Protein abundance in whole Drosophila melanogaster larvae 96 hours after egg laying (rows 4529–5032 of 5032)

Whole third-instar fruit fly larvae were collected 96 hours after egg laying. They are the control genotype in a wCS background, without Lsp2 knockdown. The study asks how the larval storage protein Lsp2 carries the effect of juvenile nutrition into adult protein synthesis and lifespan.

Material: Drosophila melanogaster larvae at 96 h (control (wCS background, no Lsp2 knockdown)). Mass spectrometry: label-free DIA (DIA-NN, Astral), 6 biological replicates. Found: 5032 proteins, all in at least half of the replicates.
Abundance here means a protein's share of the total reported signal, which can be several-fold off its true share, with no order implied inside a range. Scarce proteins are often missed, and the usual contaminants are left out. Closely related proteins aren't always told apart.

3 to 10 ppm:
18w (18 wheeler); AIMP3 (AaRS-interacting multifunctional protein 3); Alkbh8 (Fe2OG dioxygenase domain-containing protein); Ance-3 (Angiotensin-converting enzyme); Arp6 (Actin-related protein 6); Art8 (Arginine methyltransferase 8); AttD (Attacin-D); Aven (Apoptosis and caspase activation inhibitor, isoform A); Bap170 (Brahma associated protein 170kD); bbx (Bobby sox); BcDNA.GH08385 (Charged multivesicular body protein 7); BcDNA:RE36920 (Heat shock factor-binding protein 1); BEST:LD10347 (LD10347p); Br140 (Bromodomain-containing protein homolog); bun (Protein bunched, class 2/F/G isoform); CBP (Sarcoplasmic calcium-binding protein, isoform C); CG13284-RB (MIP22165p); CG2909 (ADP-ribosylarginine hydrolase CG2909); CG30049-PA (Peptidase M28 domain-containing protein); CG31303 (Uncharacterized protein, isoform D).
CG31686 (RH13166p); CG33154 (GEO13458p1); CG33291 (Uncharacterized protein, isoform C); CG34039-RA (IP19808p); CG3527 (Ribosomal RNA small subunit methyltransferase NEP1); CG5134 (Uncharacterized protein, isoform A); CG5645 (Protein KRI1 homolog); CG6345 (CDK5RAP1-like protein); CG9213 (CWF19-like protein 2 homolog); Coq3 (Ubiquinone biosynthesis O-methyltransferase, mitochondrial); CT35580 (LD10349p); CT41336 (Uncharacterized protein, isoform C); Cyp317a1 (Probable cytochrome P450 317a1); Cyp4e1 (Probable cytochrome P450 4e1); Cyp6a14 (Probable cytochrome P450 6a14); Dd (CTD nuclear envelope phosphatase 1 homolog); Dmel\CG10005 (RE59626p); Dmel\CG10874 (Uncharacterized protein, isoform D); Dmel\CG10927 (tRNA-specific adenosine deaminase 2); Dmel\CG11110 (Mitochondrial inner membrane protease subunit 2).
Dmel\CG11349 (MIP31077p); Dmel\CG11964 (LD41978p); Dmel\CG12241 (RUN and TBC1 domain-containing protein 3); Dmel\CG12325 (LD10780p); Dmel\CG12608 (LD30439p); Dmel\CG1265 (Solute carrier family 66 member 3); Dmel\CG12766 (NADP-dependent oxidoreductase domain-containing protein); Dmel\CG14130 (IP06473p); Dmel\CG14298 (GEO12059p1); Dmel\CG15160 (FI24106p1); Dmel\CG15561 (G patch domain-containing protein 4); Dmel\CG1572 (LD04844p); Dmel\CG16952 (Uncharacterized protein, isoform H); Dmel\CG17068 (LP10161p); Dmel\CG17233 (Uncharacterized protein, isoform F); Dmel\CG17652 (rRNA-processing protein UTP23 homolog); Dmel\CG18428 (ADP-ribosylation factor-like protein 6-interacting protein 4); Dmel\CG2641 (FI24305p1); Dmel\CG32109 (RE60105p); Dmel\CG3520 (FI21439p1).
Dmel\CG41378 (Uncharacterized protein, isoform C); Dmel\CG4239 (GH25683p); Dmel\CG4287 (GH08991p); Dmel\CG44014 (Uncharacterized protein); Dmel\CG4887 (FI21118p1); Dmel\CG5611 (IP11341p); Dmel\CG5646 (SD08189p); Dmel\CG7943 (SD08549p); Dmel\CG8060 (BTB domain-containing protein); Dmel\CG8097 (RE16047p); Dmel\CG8516 (Uncharacterized protein); Dmel\CG9171 (RE67001p); Dmel\CG9903 (P3 protein); Dph1 (2-(3-amino-3-carboxypropyl)histidine synthase subunit 1); Duox (Dual oxidase); Dus2 (Dihydrouridine synthase 2, isoform A); ebo (Ellipsoid body open, isoform A); Edem1 (alpha-1,2-Mannosidase); EMSY (BRCA2-interacting transcriptional repressor EMSY); Es2 (Splicing factor ESS-2 homolog).
Est-P (Esterase P); Evi5 (Ecotropic viral integration site 5 ortholog); Fcp1 (RNA polymerase II subunit A C-terminal domain phosphatase); fwd (Phosphatidylinositol 4-kinase beta); fz2 (Frizzled 2, isoform F); GalT4 (LD29807p); gce (Germ cell-expressed bHLH-PAS, isoform C); Gdap1 (Gdap1, isoform C); Golgin104 (Golgin 104); grau (Transcription factor grauzone); Gtpbp2 (Uncharacterized protein, isoform B); HPS1 (GH27401p); Hr96 (Nuclear hormone receptor HR96); Hsf (Heat shock factor, isoform D); htl (Fibroblast growth factor receptor homolog 1); jagn (Protein jagunal); jef (Jet fuel, isoform A); kek5 (Kekkon 5, isoform A); l(2)k01209 (Uridine kinase); l(2)k09848 (LD47540p).
LD30049 (LD30049p); lolal (Longitudinals lacking protein-like); mdu (Meduse); MED15 (Mediator of RNA polymerase II transcription subunit 15); melt (Protein melted); Mgat1 (Alpha-1,3-mannosyl-glycoprotein 2-beta-N-acetylglucosaminyltransferase); mIF3 (Mitochondrial translation initiation factor 3, isoform C); miple1 (Midkine and pleiotrophin 1, isoform A); mr (Anaphase-promoting complex subunit 2); Naa30A (N-alpha-acetyltransferase 30A); NHP2 (H/ACA ribonucleoprotein complex subunit 2); pasha (LD23072p); pasi2 (LD42595p); Pex12 (Peroxisome assembly protein 12); PGRP-LB (Peptidoglycan-recognition protein LB); ple (Tyrosine 3-monooxygenase); Polr1F (RNA polymerase I subunit F); Prp18 (Pre-mRNA-splicing factor 18); Ptp52F (protein-tyrosine-phosphatase); RecQ5 (DNA 3'-5' helicase).
ReepA (Receptor expression enhancing protein A, isoform I); RhoGAP19D (Rho GTPase activating protein at 19D, isoform C); Rnb (LD33331p); roq (RING-type E3 ubiquitin transferase); RtGEF (Rho-type guanine nucleotide exchange factor, isoform D); sad (Cytochrome P450 315a1, mitochondrial); SecS (O-phosphoseryl-tRNA(Sec) selenium transferase); shtd (Shattered); sov (Small ovary, isoform A); Spn88Eb (CG6687 protein); spok (Spookier); sti (non-specific serine/threonine protein kinase); Su(fu) (Suppressor of fused homolog); Su(var)3-7 (Protein suppressor of variegation 3-7); Tango9 (LP09696p); TBC1D23 (TBC1 domain family member 23); Tgi (Tondu-domain-containing growth inhibitor, isoform A); THADA (tRNA (32-2'-O)-methyltransferase regulator THADA); Thg (Probable tRNA(His) guanylyltransferase); TM4SF (Transmembrane 4 superfamily, isoform C).
Tsp2A (Tetraspanin-2A); tub (Protein Tube); Ugt49C1 (UDP-glucuronosyltransferase); vir (Protein virilizer); Vps13B (Vacuolar protein sorting 13B, isoform A); Zip102B (Zinc/iron regulated transporter-related protein 102B, isoform E); zye (Zye).

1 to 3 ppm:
62D9.a (GH16463p); Afti (Aftiphilin, isoform E); ais (Probable ATP-dependent RNA helicase DDX52); Alp8 (Alkaline phosphatase); anon-WO0118547.264 (RH14937p); anon-WO0140519.48 (10 kDa heat shock protein, mitochondrial); Apc (APC-like, isoform A); APC4 (Anaphase-promoting complex subunit 4); Arf4 (ADP ribosylation factor 4); Arl1 (ADP-ribosylation factor-like protein 1); Arpc3B (Actin-related protein 2/3 complex subunit 3); aub (Protein aubergine); Bap111 (Brahma associated protein 111kD); BcDNA:LD21969 (AT31036p); BcDNA:LD29166 (Matrix-remodeling-associated protein 7); BcDNA:LP02641 (Kelch-like protein diablo); BcDNA:RE20991 (Galectin); BEST:GH09876 (GH09876p).
bigmax (Bigmax); Blos4 (Biogenesis of lysosome-related organelles complex 1 subunit 4); Brms1 (BRMS1 transcriptional repressor); Btk (Tyrosine-protein kinase Btk); C1GalTA (Glycoprotein-N-acetylgalactosamine 3-beta-galactosyltransferase 1); Cad86C (Cadherin-86C); CCDC53 (WASH complex subunit 3); CG10341 (H/ACA ribonucleoprotein complex non-core subunit NAF1); CG12910-RA (Glycosyltransferase family 92 protein); CG13811 (Uncharacterized protein, isoform E); cg15011 (LD05244p); CG15084 (Coiled-coil domain-containing protein 130 homolog); CG15612 (Uncharacterized protein, isoform B); CG1961 (apyrase); cg3225 (RNA helicase); CG5253 (LD12377p); CG6179 (Nitric oxide synthase-interacting protein homolog); CG6529 (FI03320p).
CG7083 (PHAF1 protein CG7083); CG7218 (Protein TAPT1 homolog); CG8185 (LD40680p); CG9487 (Uncharacterized protein, isoform I); CG9849 (PRADC1-like protein); cic (Capicua, isoform G); cnc (Segmentation protein cap'n'collar); cold (UPAR/Ly6 domain-containing protein cold); conu (Rho GTPase-activating protein conundrum); Cpr11B (CG2555-PA); CT17296 (GH15286p); CTCF (CTCF); CycT (Cyclin-T); Cyp6a9 (Cytochrome P450 6a9); Cyt-c-d (Cytochrome c-1); D19A (D19A); da (Protein daughterless); daed (Daedalus, isoform B).
dbo (Kelch-like protein diablo); Der-1 (Derlin-1); Diap1 (Death-associated inhibitor of apoptosis 1); DmelL2 (FI01825p); Dmel\CG11178 (LD19061p); Dmel\CG11679 (GM02445p); Dmel\CG12024 (GH08896p); Dmel\CG12379 (DNL-type domain-containing protein); Dmel\CG13088 (AT02038p); Dmel\CG13390 (Mitochondrial ribosome-associated GTPase 2); Dmel\CG14304 (Uncharacterized protein, isoform A); Dmel\CG14695 (IP09589p); Dmel\CG14855 (Major facilitator superfamily (MFS) profile domain-containing protein); Dmel\CG14881 (Uncharacterized protein, isoform A); Dmel\CG15439 (LD43150p); Dmel\CG15531 (Fatty acid desaturase domain-containing protein); Dmel\CG15739 (RE04130p); Dmel\CG1622 (Pre-mRNA-splicing factor 38).
Dmel\CG16700 (FI17861p1); Dmel\CG17751 (Major facilitator superfamily (MFS) profile domain-containing protein); Dmel\CG2063 (LP07727p); Dmel\CG2124 (CG2124); Dmel\CG2519 (Uncharacterized protein, isoform B); Dmel\CG30495 (NADP-retinol dehydrogenase); Dmel\CG31013 (procollagen-proline 4-dioxygenase); Dmel\CG31223 (HIT-type domain-containing protein); Dmel\CG31676 (GEO08323p1); Dmel\CG31769 (RH26533p); Dmel\CG32603 (RE22786p); Dmel\CG34026 (GEO11136p1); Dmel\CG34125 (DAZ-associated protein 2); Dmel\CG34140 (tRNA pseudouridine synthase); Dmel\CG3651 (GH15431p); Dmel\CG3894 (Neuralized-like protein 2); Dmel\CG4080 (LD02310p); Dmel\CG42307 (GH15104p1).
Dmel\CG4259 (SD22430p); Dmel\CG4282 (LD21421p); Dmel\CG46440 (C2H2-type domain-containing protein); Dmel\CG5246 (Peptidase S1 domain-containing protein); Dmel\CG5731 (Alpha-galactosidase); Dmel\CG6012 (MIP25013p); Dmel\CG6660 (Elongation of very long chain fatty acids protein); Dmel\CG7492 (LD12639p); Dmel\CG7600 (Protein FAM91A1); Dmel\CG7706 (FHA domain-containing protein); Dmel\CG7910 (AT07710p); Dmel\CG8032 (LD37279p); Dmel\CG8435 (Splicing factor YJU2); Dmel\CG9084 (Phospholipid scramblase); Dmel\CG9667 (RE31520p); Dmel\CG9799 (LD47749p); Dnaaf5 (Dynein axonemal assembly factor 5); dop (non-specific serine/threonine protein kinase).
Eaat1 (Amino acid transporter); EloA (Transcription elongation factor B polypeptide 3); Est-Q (Carboxylic ester hydrolase); exp (Expansion, isoform B); Fadd (Fas-associated death domain protein); Fatp2 (Long-chain-fatty-acid--CoA ligase); Fbw5 (F-box and WD repeat domain containing 5); FRG1 (Protein FRG1 homolog); gbb (Protein 60A); Gcn5 (Histone acetyltransferase GCN5); GluRIID (FI23915p1); Gyc76C (Receptor-type guanylate cyclase Gyc76C); Herp (Homocysteine-induced endoplasmic reticulum protein, isoform A); HP5 (Heterochromatin protein 5, isoform B); Hsp70Ab/Hsp70Aa (Major heat shock 70 kDa protein Ab); Ibf1 (Insulator binding factor 1, isoform A); IKKbeta (Inhibitor of nuclear factor kappa-B kinase subunit beta); IntS10 (Integrator complex subunit 10).
IntS4 (Integrator complex subunit 4); Ip6k (Kinase); Ir31a (Ionotropic receptor 31a, isoform C); Iru (E3 ubiquitin-protein ligase Iruka); Iyd (Iodotyrosine deiodinase); Jra (Transcription factor Jra); jvl (Javelin-like, isoform F); Kat60 (Katanin p60 ATPase-containing subunit A1); KdelR (ER lumen protein-retaining receptor); kermit (GH21964p); Klp67A (Kinesin-like protein at 67A, isoform B); Klp68D (Kinesin-like protein Klp68D); kraken (Probable serine hydrolase); l(3)05822 (LD44138p); l(3)72Dr (folate gamma-glutamyl hydrolase); lbk (Lambik); Lnk (Lnk, isoform E); loj (LD30746p).
lute (Lute, isoform D); mab-21 (Protein mab-21); mbm (Protein mushroom body miniature); mcw (SD01558p); mei-9 (DNA repair endonuclease XPF); MFS17 (Major facilitator superfamily transporter 17, isoform F); MFS18 (Major facilitator superfamily transporter 18); Mitf (MIP04163p); mldr (Mitochondrial ribonuclease P catalytic subunit); mrj (Mrj, isoform E); mrn (General transcription factor IIH subunit 4); mRpL55 (Large ribosomal subunit protein mL55); mRpS4 (U3 small nucleolar ribonucleoprotein protein IMP3); msl-1 (Protein male-specific lethal-1); mTerf3 (Transcription termination factor 3, mitochondrial); Muted (Biogenesis of lysosome-related organelles complex 1 subunit 5); Mvb12 (Multivesicular body subunit 12A); Myd88 (LD20892p).
Nadk1a (NAD(+) kinase); Ndfip (Nedd4 family interacting protein); Nepl14 (GH14155p); Nepl17 (LP22773p); NimB4 (GH23407p); NimB5 (IP09831p); NimC1 (Nimrod C1, isoform A); Npc2f (LP08842p); Nthl1 (Endonuclease III homolog); Nup35 (Nucleoporin Nup35); Oatp30B (Organic anion transporting polypeptide 30B, isoform D); omd (Integrator complex subunit 5); OtopLb (Otopetrin-like b, isoform B); Pcf11 (Pcf11 cleavage and polyadenylation factor subunit, isoform E); peb (Pebbled, isoform A); PGAP5 (Metallophosphoesterase 1 homolog); PH4alphaNE1 (procollagen-proline 4-dioxygenase); Phax (Phosphorylated adapter RNA export protein).
PhLP3 (Phosducin-like protein 3); phr (Deoxyribodipyrimidine photo-lyase); phtf (Protein phtf); Pka-C3 (cAMP-dependent protein kinase catalytic subunit 3); plum (MIP08606p); PNUTS (Phosphatase 1 nuclear targeting subunit, isoform D); Polr2M (Gdown1); Ppm1 (protein-serine/threonine phosphatase); PRAS40 (LOBE); prc (Pericardin); Prx4 (thioredoxin-dependent peroxiredoxin); psh (Serine protease persephone); Ptip (PAX transcription activation domain interacting protein); Rich (Guanine nucleotide exchange factor subunit Rich); Rif1 (Telomere-associated protein RIF1); Rlb1 (Rlb1); rst (Irregular chiasm C-roughest protein); Rubicon (Rubicon, isoform A).
Samuel (SAM-motif ubiquitously expressed punctatedly localized protein, isoform D); scat (Vacuolar protein sorting-associated protein 54); scramb1 (Phospholipid scramblase); SDS3 (FI07430p); Sema2a (Semaphorin-2A); Sgsh (N-sulfoglucosamine sulfohydrolase); simj (Simjang, isoform D); sinu (Sinuous); sip3 (E3 ubiquitin-protein ligase HRD1); SmE (Probable small nuclear ribonucleoprotein E); smg (Protein Smaug); spin (Protein spinster); Ssdp (Sequence-specific single-stranded DNA-binding protein, isoform A); ssp3 (LD01527p); Start1 (Steroidogenic acute regulatory protein-like); Su(var)3-3 (Possible lysine-specific histone demethylase 1); Taf11 (Transcription initiation factor TFIID subunit 11); TBC1d7 (TBC1 domain family member 7).
Tcs1 (Threonylcarbamoyl-AMP synthase); Tob (Transducer of ERBB2, isoform E); tra2 (Transformer-2 sex-determining protein); Trc8 (Protein TRC8 homolog); Trl (Transcription activator GAGA); uri (Unconventional prefoldin RPB5 interactor-like protein); Vps50 (FI23003p1); Vps51 (Vacuolar protein sorting-associated protein 51 homolog); wac (Augmin complex subunit wac); wcy (WW domain-containing adapter protein with coiled-coil homolog); wit (receptor protein serine/threonine kinase); Yeti (Craniofacial development protein 1); Zmynd8 (MYND-type zinc finger-containing chromatin reader Zmynd8); ZnT41F (LD05335p).

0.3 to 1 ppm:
Amnionless (Protein amnionless); anon-21Ca (RE22315p); anon-WO0140519.208 (LD45181p); ASPP (Ankyrin-repeat, SH3-domain, and Proline-rich-region containing protein, isoform C); beta4GalNAcTB (Beta1,4-N-acetylgalactosaminyltransferase B); BG:DS00797.4 (Uncharacterized protein, isoform A); BicDR (Bicaudal D-related protein homolog); Brf (B-related factor 1); c-SPH94 (Peptidase S1 domain-containing protein); Cad96Ca (Tyrosine kinase receptor Cad96Ca); Cap-G (Chromosome associated protein G, isoform F); Cdc2rk (Cdc2-related kinase); CG11446 (Regulatory protein zeste).
CG13588 (RNase NYN domain-containing protein); CG33172 (tRNA (34-2'-O)-methyltransferase regulator WDR6); CG33999 (N-acetylgalactosaminide beta-1,3-galactosyltransferase); CG4622 (Zinc finger CCHC domain-containing protein 8 homolog); CG6729 (Nonsense-mediated mRNA decay factor SMG8); CG9004 (Nucleolar MIF4G domain-containing protein 1 homolog); CG9630 (Probable ATP-dependent RNA helicase DDX55 homolog); Chsy (Hexosyltransferase); Cwc25 (Cwc25); Cyp4p2 (Probable cytochrome P450 4p2); deltaTry/gammaTry/CG30031 (Trypsin delta); dgt3 (Augmin complex subunit dgt3); Diap2 (Death-associated inhibitor of apoptosis 2).
Dmel\CG10089 (protein-tyrosine-phosphatase); Dmel\CG10116 (Lipase domain-containing protein); Dmel\CG12105 (Uncharacterized protein, isoform A); Dmel\CG12480 (Uncharacterized protein, isoform B); Dmel\CG12963 (Uncharacterized protein, isoform G); Dmel\CG13040 (MIP30038p); Dmel\CG14352 (Regulatory protein zeste); Dmel\CG15046 (FI18411p1); Dmel\CG15170 (Uncharacterized protein, isoform A); Dmel\CG30187 (Uncharacterized protein, isoform F); Dmel\CG30427 (Fatty acyl-CoA reductase); Dmel\CG3277 (Protein kinase domain-containing protein); Dmel\CG4377 (GH06474p).
Dmel\CG4553 (FI11059p); Dmel\CG5493 (Cysteine dioxygenase); Dmel\CG5883 (Chitin-binding type-2 domain-containing protein); Dmel\CG6484 (GH21490p); Dmel\CG7326 (RE39008p); Dmel\CG7692 (Uncharacterized protein, isoform B); Dmel\CG8079 (Uncharacterized protein, isoform C); Dmel\CG8492 (lysozyme); Duba (ubiquitinyl hydrolase 1); E(Pc) (Enhancer of polycomb-like protein); Erasp (GH21666p); Fic (Protein adenylyltransferase Fic); Ggt-1 (Gamma-glutamyl transpeptidase, isoform A).
gNacalpha (GH09281p); Gpkow (FI23980p1); grp (Serine/threonine-protein kinase grp); Hira (Protein HIRA homolog); ima (LD36653p); Josd (Josephin-like protein); jv (Protein javelin); JYalpha (Sodium/potassium-transporting ATPase subunit alpha); kkv (chitin synthase); Lamp1 (Lysosome-associated membrane glycoprotein 5); lin-52 (Lin-52, isoform A); Lpt (Lost PHDs of trr, isoform B); Lrt (Leucine-rich tendon-specific protein, isoform C).
m-cup (FI19351p1); Mgat4a (Alpha-1,3-mannosyl-glycoprotein 4-beta-N-acetylglucosaminyltransferase a, isoform A); mkg-p (GH05885p); mus101 (Mutagen-sensitive 101); mus201 (FI23547p1); Pld (Phospholipase); Pof (Protein painting of fourth); Polr3E (RNA polymerase III subunit E, isoform C); Prim1 (DNA primase small subunit); Psf3 (DNA replication complex GINS protein PSF3); rho-7 (Presenilins-associated rhomboid-like protein, mitochondrial); RIOK1 (Serine/threonine-protein kinase RIO1); Sans (LD20463p).
Sas10 (Something about silencing protein 10); Set2 (Histone-lysine N-methyltransferase Set2); SMC5 (Structural maintenance of chromosomes protein 5); spict (Spichthyin, isoform B); su(w[a]) (Protein suppressor of white apricot); Tango14 (ditrans,polycis-polyprenyl diphosphate synthase [(2E,6E)-farnesyldiphosphate specific]); TfIIEbeta (Transcription initiation factor IIE subunit beta); tgy (N-acetylgalactosaminide beta-1,3-galactosyltransferase); Tif-IA (LD10456p); Tip60 (Histone acetyltransferase Tip60); Tmhs (LP10272p); Trf4-1 (Non-canonical poly(A) RNA polymerase protein Trf4-1); tyn (RE15579p).
Zip48C (Zinc transporter ZIP11).

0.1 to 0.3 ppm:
BcDNA:RH08992 (RH08992p); CG32750 (Vanin-like protein 3); CG5262 (Transmembrane protein 104 homolog); Chrac-14 (DNA polymerase epsilon subunit 3); CycA (G2/mitotic-specific cyclin-A); Dmel\CG1208 (GH09052p); Dmel\CG15784 (IP13321p); Dmel\CG17974 (Venom allergen-1); Dmel\CG5961 (F-box only protein 9); mars (Guanylate kinase-associated protein mars); Nse4 (Non-structural maintenance of chromosomes element 4); pan (Protein pangolin, isoform J); PolA1 (DNA polymerase alpha catalytic subunit); qua (Villin-like protein quail); RhoGEF64C (Rho guanine nucleotide exchange factor at 64C, isoform A); Spt7 (SAGA complex subunit Spt7); TAF1B (TATA box-binding protein-associated factor RNA polymerase I subunit B); vvl (POU domain protein).

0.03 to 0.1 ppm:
144701_at (RE21057p); CG4639 (LD28458p); Dmel\CG11030 (FI04466p); Dmel\CG15822 (Uncharacterized protein, isoform G); Dmel\CG3735 (Uncharacterized protein, isoform A); Dmel\CG4839 (cGMP-dependent protein kinase); Dmel\CG9114 (LD21606p); Klp59D (FI21273p1); RhoGAP16F (Rho GTPase activating protein at 16F, isoform E).
Samtor (S-adenosylmethionine sensor upstream of mTORC1); SmydA-5 (AT24727p); tfc (LP02252p); Tsp3A (Tetraspanin); wts (Serine/threonine-protein kinase Warts).

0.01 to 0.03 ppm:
PolrMT (DNA-directed RNA polymerase); Rev1 (DNA repair protein Rev1).

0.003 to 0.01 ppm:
D12 (D12).